## Arabidopsis thaliana RLP34 – Receptor-like protein 34

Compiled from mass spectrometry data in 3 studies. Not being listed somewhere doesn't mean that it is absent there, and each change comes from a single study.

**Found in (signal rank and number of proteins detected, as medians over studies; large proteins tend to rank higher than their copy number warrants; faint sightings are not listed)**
whole plant: #6800 of 10000 (1 study)

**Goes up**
leaves of mature rosette of Arabidopsis thaliana | ciaf1-1 mutant vs wild type Col-0 | 2.2-fold (n=2)
leaves of 28-day-old Arabidopsis thaliana plants | pNHP1 line vs wild type | 2.2-fold (n=3)
leaves of 28-day-old Arabidopsis thaliana plants | pNHP2 line vs wild type | 3.4-fold (n=3)